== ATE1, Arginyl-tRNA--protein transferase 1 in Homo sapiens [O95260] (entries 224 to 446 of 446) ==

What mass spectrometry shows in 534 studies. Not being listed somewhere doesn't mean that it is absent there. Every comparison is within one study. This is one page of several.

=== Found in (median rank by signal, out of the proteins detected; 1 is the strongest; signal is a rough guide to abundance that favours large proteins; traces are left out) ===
- MEL202 R625G-DEG cells	rank 4000 of 7900 (1 study)
- pluripotent stem cell-derived neurons	rank 2800 of 4100 (1 study)
- BT40 cells	rank 3000 of 4600 (1 study)
- fibroblasts (Homo sapiens with Murine respirovirus)	rank 3800 of 7300 (1 study)
- liver metastasis	rank 3800 of 7000 (1 study)
- lung tumor	rank 3700 of 6800 (2 studies, 3200 to 4300)
- 2-cell embryo	rank 3500 of 6100 (1 study)
- T47D cells	rank 3400 of 5600 (1 study)
- fibroblasts	rank 3900 of 7300 (1 study)
- iPSC-derived midbrain progenitor cells	rank 3700 of 6700 (1 study)
- sperm	rank 3700 of 6800 (2 studies, 2900 to 4600)
- MM.1S cells	rank 4000 of 7600 (2 studies, 3600 to 4300)
- induced neurons	rank 4000 of 7600 (3 studies, 3800 to 4600)
- SH-SY5Y cells	rank 4000 of 7500 (11 studies, middle half 3500 to 4200)
- embryoid bodies	rank 3100 of 4700 (1 study)
- medulloblastoma	rank 4000 of 7700 (2 studies, 3300 to 4700)
- SKOV3-IP1 cells	rank 3600 of 6300 (1 study)
- MCF7 and T47D cells	rank 4000 of 7400 (1 study)
- interventricular septum	rank 3400 of 5400 (1 study)
- lung microvascular endothelial cells	rank 3100 of 4600 (1 study)
- SW1990 cells	rank 3900 of 7000 (1 study)
- prostate cancer cells	rank 4200 of 8400 (2 studies, 3100 to 5300)
- urinary bladder	rank 3100 of 4600 (1 study)
- SCaBER cells	rank 3400 of 5400 (1 study)
- ovarian tumor	rank 4200 of 8100 (2 studies, 3200 to 5200)
- dermal microvascular endothelial cells	rank 3700 of 6500 (1 study)
- foreskin fibroblasts	rank 3200 of 4800 (1 study)
- kidney	rank 3700 of 6400 (1 study)
- fibroblasts (Homo sapiens with human cytomegalovirus)	rank 3800 of 6600 (1 study)
- iPSC-derived cardiomyocytes	rank 3700 of 6400 (4 studies, 3200 to 5000)
- Ramos cells	rank 3800 of 6600 (3 studies, 2900 to 4600)
- Burkitt lymphoma tumor	rank 3200 of 4900 (1 study)
- bone marrow mesenchymal stromal cells	rank 3600 of 5800 (1 study)
- HEK293T cells	rank 3900 of 7100 (15 studies, middle half 3400 to 4300)
- iPSC-derived microglia	rank 3800 of 6700 (2 studies, 2900 to 4800)
- cardiac endothelial cells	rank 4300 of 8400 (1 study)
- double-positive cells	rank 3600 of 5800 (1 study)
- DU145 cells	rank 3700 of 6000 (1 study)
- telencephalic organoids	rank 3600 of 5900 (1 study)
- lung endothelial cells	rank 4400 of 8500 (1 study)
- LS1034 cells	rank 4200 of 7900 (1 study)
- liver endothelial cells	rank 4400 of 8400 (1 study)
- dentate gyrus	rank 3300 of 4900 (1 study)
- MV4-11 cells	rank 4400 of 8400 (2 studies, 3800 to 5000)
- aortic endothelial cells	rank 4400 of 8600 (1 study)
- brain organoids (Homo sapiens with Oropouche virus)	rank 3500 of 5200 (1 study)
- THP-1 macrophages (Homo sapiens with Vaccinia virus)	rank 4100 of 7200 (1 study)
- brain endothelial cells	rank 4400 of 8500 (1 study)
- kidney tubulointerstitium	rank 4000 of 6800 (1 study)
- prostate cancer organoids	rank 4100 of 7100 (1 study)
- K562 cells	rank 4300 of 7900 (6 studies, 3800 to 5900)
- neurons	rank 3700 of 5800 (1 study)
- breast	rank 3900 of 6600 (2 studies, 3800 to 4100)
- HaCaT cells (Homo sapiens with Human alphaherpesvirus 1)	rank 3700 of 5800 (1 study)
- HUVEC	rank 4500 of 8500 (3 studies, 4400 to 4800)
- NCI-H1975 cells	rank 4300 of 7900 (1 study)
- kidney endothelial cells	rank 4500 of 8500 (1 study)
- neural progenitor cells	rank 4200 of 7300 (3 studies, 3500 to 4800)
- Huh7 cells (Homo sapiens with MERS coronavirus)	rank 4100 of 6900 (1 study)
- induced pluripotent stem cells	rank 4300 of 7800 (9 studies, middle half 4300 to 4900)
- cervical squamous cell carcinoma cells	rank 3900 of 6300 (1 study)
- intestinal organoid monolayers (Homo sapiens with microbial community)	rank 3900 of 6300 (1 study)
- Ishikawa cells	rank 4100 of 6800 (1 study)
- A431 cells	rank 3900 of 6200 (2 studies, 2700 to 5100)
- SK-MEL-2 cells	rank 4000 of 6600 (1 study)
- thoracic aorta	rank 4100 of 6800 (1 study)
- glioblastoma cells	rank 4600 of 8700 (2 studies, 4200 to 5000)
- blood outgrowth endothelial cells	rank 4500 of 8300 (1 study)
- pericytes	rank 4000 of 6500 (1 study)
- Panc 10.05 cells	rank 3700 of 5500 (1 study)
- skin organoid epidermis	rank 4200 of 7100 (1 study)
- SW1463 cells	rank 4600 of 8600 (1 study)
- iPSC-derived astrocytes	rank 4100 of 6900 (2 studies, 4100 to 4200)
- MCF-7 cells	rank 4300 of 7400 (9 studies, middle half 3000 to 4400)
- RS4;11 cells	rank 3800 of 5800 (1 study)
- temporal cortex	rank 3700 of 5300 (1 study)
- colorectal tumor	rank 5000 of 10000 (1 study)
- SW480 cells	rank 4400 of 7900 (5 studies, 3200 to 6200)
- KM12 cells	rank 3700 of 5500 (2 studies, 2900 to 4500)
- patient-derived tumoroids	rank 4100 of 6600 (1 study)
- THP-1 cells	rank 4000 of 6200 (3 studies, 1500 to 4200)
- HL-60 cells	rank 3800 of 5600 (2 studies, 3500 to 4000)
- cortical organoids	rank 3700 of 5400 (2 studies, 3400 to 4100)
- iPSC-derived dopaminergic neurons	rank 4700 of 8800 (1 study)
- ML-2 cells	rank 3900 of 5800 (1 study)
- placenta barrier model	rank 4300 of 7000 (1 study)
- colon organoids	rank 4400 of 7500 (1 study)
- colon goblet cells	rank 4200 of 6800 (1 study)
- pancreatic neuroendocrine neoplasm	rank 4300 of 7000 (1 study)
- SET-2 cells	rank 3900 of 5900 (1 study)
- 1321N1 cells	rank 5300 of 11000 (1 study)
- U1 cells (Homo sapiens with Human immunodeficiency virus 1)	rank 4100 of 6400 (1 study)
- T-REx-293 cells	rank 4900 of 8900 (1 study)
- SK-MEL-147 cells	rank 4600 of 8000 (1 study)
- GAMG cells	rank 4300 of 7000 (2 studies, 4200 to 4400)
- iPSC-derived midbrain dopaminergic neurons	rank 4300 of 6800 (2 studies, 4100 to 4500)
- BT-474 cells	rank 4600 of 7700 (2 studies, 3600 to 5600)
- U937 cells	rank 4300 of 6800 (2 studies, 4100 to 4600)
- ME-1 cells	rank 4000 of 5800 (1 study)
- NB4 cells	rank 4000 of 6000 (1 study)
- MD55A3 cells	rank 4600 of 7700 (1 study)
- cultured cancer cells	rank 4800 of 8300 (1 study)
- medulloblastoma tumor	rank 4800 of 8300 (1 study)
- Flp-In 293 cells	rank 4600 of 7700 (1 study)
- gastric cancer cell lines	rank 4600 of 7500 (1 study)
- KG-1a cells	rank 4100 of 6000 (1 study)
- trophectoderm-like cells	rank 4900 of 8600 (1 study)
- cultured adipocytes	rank 4100 of 6000 (1 study)
- KYSE-270 cells	rank 4800 of 8300 (1 study)
- HAP1 cells	rank 4600 of 7400 (6 studies, 3800 to 5100)
- pericytes (Homo sapiens with Human immunodeficiency virus 1 with Severe acute respiratory syndrome coronavirus 2)	rank 4300 of 6500 (1 study)
- pericytes (Homo sapiens with Severe acute respiratory syndrome coronavirus 2)	rank 4300 of 6500 (1 study)
- kidney cortex	rank 4200 of 6200 (1 study)
- cholangiocytes	rank 4600 of 7500 (1 study)
- H460 cells	rank 4400 of 6500 (1 study)
- valve interstitial cells	rank 4700 of 7600 (1 study)
- LP-1 cells	rank 4900 of 8100 (1 study)
- HT-29 cells	rank 4700 of 7500 (3 studies, 4200 to 6700)
- OCI-AML3 cells	rank 4200 of 6000 (1 study)
- LNCaP AI cells	rank 4500 of 6700 (1 study)
- OPM-2 cells	rank 4900 of 8100 (1 study)
- Merkel cell carcinoma xenograft tumor (Homo sapiens with Mus musculus)	rank 5600 of 11000 (1 study)
- Calu-3 cells (Homo sapiens with Severe acute respiratory syndrome coronavirus 2)	rank 4700 of 7400 (3 studies, 4000 to 5100)
- jejunal mucosa	rank 4400 of 6400 (1 study)
- MCF10A cells	rank 4800 of 7400 (3 studies, 2700 to 5500)
- MOLM-13 cells	rank 4900 of 7600 (2 studies, 4000 to 5700)
- Hep3B2.1-7 cells	rank 4600 of 6600 (1 study)
- A-498 cells	rank 4900 of 7400 (1 study)
- melanoma	rank 4900 of 7400 (2 studies, 4600 to 5200)
- Calu-3 cells	rank 4900 of 7400 (2 studies, 4800 to 5000)
- iPSC-derived endothelial cells	rank 4700 of 6700 (1 study)
- SU.86.86 cells	rank 5100 of 7900 (1 study)
- HMC3 cells	rank 5200 of 8200 (1 study)
- BLM cells	rank 5100 of 7700 (1 study)
- iPSC-derived macrophages	rank 5900 of 9100 (1 study)

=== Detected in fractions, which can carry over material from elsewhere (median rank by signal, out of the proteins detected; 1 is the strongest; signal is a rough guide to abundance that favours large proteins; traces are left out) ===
- naive pluripotent stem cells, chromatin	rank 440 of 5600 (1 study)
- fibroblasts, cytosol (Homo sapiens with Murine respirovirus)	rank 1000 of 5900 (1 study)
- fibroblasts, cytosol	rank 1100 of 6100 (1 study)

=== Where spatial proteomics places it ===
- cytosol	U2OS cells, NCI-H2009 cells, Flp-In 293 cells, HEK293 cells, SGBS preadipocytes, A549 cells
- cytosol, including cytoskeleton	HCC827 cells, MCF7 cells, NCI-H322 cells, U251 cells

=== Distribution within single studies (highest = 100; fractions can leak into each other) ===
- HCC1937 cells 100, SK-BR-3 cells 77, LCC2 cells 71, MCF7 cells 64, down to BT-549 cells 50
- CAL-51 cells 100, HCC1143 cells 82, HCC1419 cells 80, HCC38 cells 75, down to BT-20 cells 48
- RKO cells 100, induced pluripotent stem cells 60, HT-29 cells 31
- A375 cells 100, SK-MEL-1 cells 54, G-361 cells 50, RPMI-7951 cells 44, down to SK-MEL-3 cells 24
- TALL-104 cells 100, TMD5 cells 94, COG-LL-394h cells 86, LC4-1 cells 85, down to ALL-PO cells 40
- TT cells 100, COR-L24 cells 79, KYSE-270 cells 31, SU.86.86 cells 25
- HCT116 cells 100, RPE1 cells 91, U2OS cells 73, HEK293T cells 50
- HuH-1 cells 100, HepG2 cells 69, PLC/PRF/5 cells 60, Huh7 cells 49, down to Hep3B cells 16
- HPAC cells 100, PANC-1 cells 65, AsPC-1 cells 51, MIA PaCa-2 cells 38, down to Panc 10.05 cells 26
- HepG2 cells 100, RKO cells 45, LNCaP cells 36, Jurkat cells 32, down to K562 cells 4
- HuH-1 cells 100, HepG2 cells 69, PLC/PRF/5 cells 59, Huh7 cells 48, down to Hep3B cells 16
- fractions of neural stem cells: cytosol 100, whole 88, nucleus 33
- MOLM-16 cells 100, NOMO-1 cells 59, K562 cells 25

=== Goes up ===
- human 143B osteosarcoma cells; ZDHHC9 knockdown vs control shRNA: 1.8× (n=3)
- cultured human cells; FBL knockdown vs scrambled control, 96 h: 1.4× (n=3)
- human neural stem cells differentiated in culture for 14 days vs human neural stem cells in culture; 14 days of differentiation (PBS) vs undifferentiated: 1.6× (n=3)
- human HAP1 cells; NUP58 hypomorphic mutant clones vs empty vector control, both early passage: 1.5× (n=3)
- human HEK293T cells; NDUFB10 knockout vs wild type: 1.6× (n=3)
- H9 human embryonic stem cells differentiating into induced neurons by NGN2 induction; day 8 vs day 0 of neuronal differentiation: 1.4× (n=2)
- H9 human embryonic stem cells differentiating into induced neurons by NGN2 induction; day 10 vs day 0 of neuronal differentiation: 1.6× (n=2)
- H9 human embryonic stem cells differentiating into induced neurons by NGN2 induction; day 12 vs day 0 of neuronal differentiation: 1.5× (n=2)
- human iPSC-derived cells carrying doxycycline-inducible NGN2, cultured feeder-free; day 7 of neuronal induction vs undifferentiated iPSCs: 2.2× (n=3)
- human iPSC-derived cells carrying doxycycline-inducible NGN2, cultured feeder-free; day 14 of neuronal induction vs undifferentiated iPSCs: 2.2× (n=3)
- human iPSC-derived cardiomyocytes; day 60 vs day 5 of maturation, cTnC D65A mutant: 3.5× (n=3)
- human KOLF2.1J iPSCs differentiated into neurons in culture; day 7 of neuronal differentiation vs undifferentiated iPSCs: 1.7× (n=5)
- human KOLF2.1J iPSCs differentiated into neurons in culture; day 10 of neuronal differentiation vs undifferentiated iPSCs: 1.7× (n=5)
- human KOLF2.1J iPSCs differentiated into neurons in culture; day 14 of neuronal differentiation vs undifferentiated iPSCs: 2× (n=5)
- human KOLF2.1J iPSCs differentiated into neurons in culture; day 21 of neuronal differentiation vs undifferentiated iPSCs: 1.7× (n=5)
- human KOLF2.1J iPSCs differentiated into neurons in culture; day 28 of neuronal differentiation vs undifferentiated iPSCs: 1.9× (n=5)
- human JeKo-1 mantle cell lymphoma cells with CRISPR activation; CTL019 CAR-T cells (3 days) vs no CAR-T cells, non-targeting control: 1.7× (n=3)
- immortalized human KM155C25 skeletal muscle satellite cells; differentiation day 4 (96 h) vs proliferating myoblasts (day -1): 1.4× (n=3)
- laser-microdissected cells from FFPE lymph node tissue of a patient with composite lymphoma; classical Hodgkin lymphoma cells vs small lymphocytic lymphoma cells: 2.1× (n=4, technical repeats)
- human high-grade serous ovarian cancer cells; BCL2 inhibitor (72 h) vs DMSO: 1.6× (n=3)
- human high-grade serous ovarian cancer cells; MEK inhibitor (72 h) vs DMSO: 1.5× (n=3)
- pancreatic cells differentiated in vitro from human embryonic stem cell line HUES8; day 59 duct-like organoids vs day 13 pancreatic progenitors: 1.5× (n=3)
- human PaTu-8902 pancreatic cancer cells; 5 uM brequinar (7 days) vs DMSO: 2.2× (n=3)
- human ReNcell neural stem cells differentiated into neurons; day 18 vs day 0 of neuronal induction, 2D culture: 1.4× (n=2)
- human SH-SY5Y neuroblastoma cells; differentiated vs undifferentiated, wild type: 1.8× (n=3)
- human SH-SY5Y neuroblastoma cells; retinoic acid then retinoic acid plus TPA in 10% FBS for 6 days vs undifferentiated: 2.1× (n=3)
- human SH-SY5Y neuroblastoma cells; retinoic acid in 3% FBS for 6 days vs undifferentiated: 1.9× (n=3)
- human SKOV3-IP1 ovarian cancer cells; 500 nM decitabine vs untreated: 1.8× (n=3)
- human SW620 colorectal adenocarcinoma cells vs human SW480 colorectal adenocarcinoma cells; SW620 vs SW480 cells: 1.5× (n=3)

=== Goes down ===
- human A375 melanoma cells; gemcitabine (20 nM, 24 h) vs untreated: 1.5× (n=3)
- human A549 lung carcinoma cells; PRDX6 knockdown vs control siRNA: 1.5× (n=3)
- primary B cells isolated from human peripheral blood and cultured; EBV infection (2 days) vs uninfected: 1.3× (n=3)
- primary B cells isolated from human peripheral blood and cultured; EBV infection (4 days) vs uninfected: 1.9× (n=3)
- primary B cells isolated from human peripheral blood and cultured; EBV infection (7 days) vs uninfected: 1.8× (n=3)
- primary B cells isolated from human peripheral blood and cultured; EBV infection (14 days) vs uninfected: 1.8× (n=3)
- primary B cells isolated from human peripheral blood and cultured; EBV infection (28 days) vs uninfected: 1.7× (n=3)
- primary normal human bronchial epithelial cells (NHBE) grown in culture; DZNep vs vehicle, mock-infected: 2.3× (n=6)
- primary human coronary artery endothelial cells cultured for 7 days; 1% O2 vs 20% O2 for 7 days: quantified only in 20% O2 (n=5)
- adipocytes differentiated in culture from stromal vascular fraction cells of human subcutaneous adipose tissue; rosiglitazone vs solvent control: 1.6× (n=7)
- human HEK293 cells; FLAG-UPF3A overexpression vs wild type: 2.7× (n=4)
- human HEK293T cells; chronic heat stress 39 °C for 4 days vs 37 °C, wild type: 1.5× (n=3)
- human HEK293T cells; cPDS vs untreated: 1.8× (n=5)
- human induced pluripotent stem cells 201B7 vs human dermal fibroblasts HDF1388 in culture; iPSC 201B7 vs parental dermal fibroblasts: 1.5× (n=3)
- human Ff-I01 iPSCs differentiated into hepatocyte-like cells in 2D culture; day 7 of differentiation vs day 0 iPSCs: 1.9× (n=3)
- human Ff-I01 iPSCs differentiated into hepatocyte-like cells in 2D culture; day 9 of differentiation vs day 0 iPSCs: 1.4× (n=3)
- human Ff-I01 iPSCs differentiated into hepatocyte-like cells in 2D culture; day 11 of differentiation vs day 0 iPSCs: 1.4× (n=3)
- human Ff-I01 iPSCs differentiated into hepatocyte-like cells in 2D culture; day 13 of differentiation vs day 0 iPSCs: 1.5× (n=3)
- human Ff-I01 iPSCs differentiated into hepatocyte-like cells in 2D culture; day 17 of differentiation vs day 0 iPSCs: 2× (n=2)
- human MDA-MB-231 breast cancer cells; palbociclib (7 days) vs DMSO, in serum-containing medium: 1.3× (n=2)
- serum-free culture medium of human MDA-MB-231 breast cancer cells; palbociclib (7 days) vs DMSO: 1.4× (n=3)
- WHO grade I meningioma tumour tissue from patients; formalin-fixed paraffin-embedded vs fresh frozen preservation: 2.9× (n=8)
- human PSN1 pancreatic cancer cells; JNJ-64619178 plus indisulam (96 h) vs DMSO: 1.7× (n=8)
- human RD-ES Ewing sarcoma cells with doxycycline-inducible EWSR1-FLI1 shRNA; doxycycline-induced EWSR1-FLI1 knockdown vs untreated: 2.2× (n=3)
- human SUM159 breast cancer cells; MZ1-resistant vs parental: 2× (n=4)
- human U251 glioblastoma cells under continuous temozolomide treatment; temozolomide for 6 days vs untreated: 1.6× (n=5)

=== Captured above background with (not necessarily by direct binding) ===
- probe-labelled proteins enriched by NeutrAvidin pull-down from human Jurkat cells; probe 5d (2 µM, 1 h) vs DMSO: 7.4× (n=3)
- probe-labelled proteins enriched by NeutrAvidin pull-down from human Jurkat cells; probe 5f (2 µM, 1 h) vs DMSO: 4.6× (n=3)
- streptavidin pull-downs of biotin-labelled proteins from MALT1-knockout Jurkat cells reconstituted with UltraID constructs; UltraID-MALT1 wild type vs UltraID-P2A-MALT1 control: quantified only in UltraID-MALT1 wt (n=3)

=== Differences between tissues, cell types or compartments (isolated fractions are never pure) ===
- Homo sapiens CD4+ T cells; nucleus vs cytosol, resting cells: 3.9× lower (n=3)
- Homo sapiens CD4+ T cells; membrane/organelle fraction vs cytosol, resting cells: 2.9× lower (n=3)
- Homo sapiens; HepG2 cells vs PH5CH hepatocytes: 2.3× higher (n=3)
- Homo sapiens; HT-29 cells vs iPSCs: 1.9× lower (n=3)
- human neural stem cells; nucleus vs whole cell input: 2.5× lower (n=4)
- human neural stem cells; nucleus vs cytosol: 3× lower (n=4)
- Homo sapiens; RKO cells vs iPSCs: 1.7× higher (n=3)

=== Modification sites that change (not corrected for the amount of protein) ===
- S144 phosphorylation (O95260): human PANC-1 pancreatic carcinoma cells; vvDD-IL2 vaccinia virus infection vs mock: 3.8× higher (n=4)
- S169 phosphorylation (O95260): human MIA PaCa-2 pancreatic cancer cells; MRTX1257 (24 h) vs DMSO: 2.5× higher (n=4)
- S169 phosphorylation (O95260): human PANC-1 pancreatic carcinoma cells; vvDD-IL2 vaccinia virus infection vs mock: 4.4× higher (n=4)
- S169 phosphorylation (O95260): human U2OS osteosarcoma cells; ionizing irradiation vs untreated, urea lysis: 5.1× higher (n=3)
- S179 phosphorylation (O95260): human PANC-1 pancreatic carcinoma cells; vvDD-IL2 vaccinia virus infection vs mock: 1.7× higher (n=4)